## rpl22, Large ribosomal subunit protein uL22c, Oryza sativa [P0C446]

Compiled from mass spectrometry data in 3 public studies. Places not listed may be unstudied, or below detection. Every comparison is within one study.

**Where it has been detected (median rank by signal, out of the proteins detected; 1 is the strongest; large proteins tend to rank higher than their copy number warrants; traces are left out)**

- seedling  no. 780 of 4200 (1 study)
- leaf  no. 3600 of 6800 (2 studies, 2900 to 4400)

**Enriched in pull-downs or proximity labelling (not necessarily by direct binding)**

- pull-downs from native extracts of 2-week-old rice seedlings; pull-down from GPX1-overexpressing line vs wild type: 5.6x (n=3)